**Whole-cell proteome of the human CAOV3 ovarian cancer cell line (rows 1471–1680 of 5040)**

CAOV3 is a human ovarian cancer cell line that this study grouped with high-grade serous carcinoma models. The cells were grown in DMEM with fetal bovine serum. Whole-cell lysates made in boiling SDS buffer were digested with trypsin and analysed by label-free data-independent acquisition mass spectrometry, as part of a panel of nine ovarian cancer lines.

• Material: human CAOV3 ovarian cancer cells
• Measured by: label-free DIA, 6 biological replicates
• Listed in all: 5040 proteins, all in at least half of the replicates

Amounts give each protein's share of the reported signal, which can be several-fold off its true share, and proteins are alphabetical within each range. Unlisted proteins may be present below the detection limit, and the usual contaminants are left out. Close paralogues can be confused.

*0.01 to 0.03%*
• AAK1
• ABCB7
• ADD3
• ADPRS
• ALDH1B1
• ANKRD17/ANKHD1
• AP3B1
• ARHGAP1
• ATAD3A
• ATP6V1G1
• ATPAF1
• BPNT1
• CAPRIN1
• CAPZA2
• CDKN2AIP
• CELF1
• CIAPIN1
• COLEC12
• CORO1C
• CPSF1
• CPSF6
• CRYZ
• CYBRD1
• DCTN3
• DDX23
• DKC1
• DLAT
• DLG1
• DNAJA1
• DNAJC11
• DNAJC3
• DUT
• DYNC1LI2
• EPHA2
• FIS1
• GMPPB
• GRSF1
• GSTT1
• HNRNPA0
• LCP1/PLS3
• LSM8
• MAN2A1
• MYDGF
• MYO1B
• NAA15
• NANS
• NAPG
• NBN
• NDUFS2
• NDUFS3
• NDUFS7
• NECAP2
• NHERF1
• NHLRC2
• NIP7
• NMI
• NUCB1
• NUDT14
• NUP214
• OCIAD1
• PCYT1A
• PDCD5
• PDXP
• PES1
• PFDN5
• PLCB3
• POLR2B
• PPM1G
• PPP1CB
• PRKAG1
• PRKAR2A
• PRKCI
• PRXL2A
• PSIP1
• PSMB5
• PURB
• RAB12
• RABGAP1
• RAD50
• RAP1GAP2
• RELA
• RFC2
• RNF114
• RNPEP
• RRP9
• SAE1
• SCRIB
• SLC4A2
• SLCO4A1
• SMS
• SNX9
• SQOR
• SRP72
• SRPRB
• SRSF10
• SRSF2
• SRSF6
• STAM2
• STRAP
• STX12
• STX7
• TBCB
• TES
• TM9SF2
• TOMM70
• TOP2A
• TP53I3
• TUBB2A/TUBB2B
• UBAP2L
• UBTF
• UBXN7
• XRCC1
• YME1L1
• ZFPL1
• ZNF185

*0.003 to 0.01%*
• ACBD3
• ADAR
• ADI1
• AFG3L2
• AGK
• ALDH18A1
• ALDH9A1
• AP1G1
• ATL2
• ATOX1
• BIN1
• BROX
• BZW1
• CAP2
• CAT
• CHD4
• CHMP4B
• CLNS1A
• COPS2
• DAZAP1
• DHFR
• DNASE2
• DNMT1
• DPP3
• ECI1
• EDF1
• EGFR
• EIF2B5
• ENAH
• ERLIN2
• FAM120A
• FLOT1
• FUNDC2
• FXR1
• GAA
• GFUS
• GLRX5
• GNAI1
• GNAI3
• HADH
• IMPDH2
• IPO4
• IPO7
• ITM2B
• ITPK1
• KIF21A
• LAMC2
• LIMS1
• LSM2
• MIX23
• MRPL10
• MRPL17
• MRPL53
• MTCH1
• MYO6
• NDRG2
• NDUFA10
• NDUFB10
• NFU1
• NIBAN2
• NIPSNAP1
• NUDCD1
• NUP205
• OXCT1
• PALLD
• PELP1
• PHF6
• PLAA
• POLDIP3
• POLR1C
• PPP1R7
• PYM1
• RAB23
• RAVER1
• RBBP9
• RPA2
• RPS24
• RSU1
• SCARB1
• SCPEP1
• SGTA
• SLC12A4
• SNX27
• SPAG9
• TACO1
• TIMM50
• TK1
• TMCO1
• TMEM87A
• UAP1
• UBE2D3/UBE2D2
• UQCRB
• VMP1
• YIPF3
• YKT6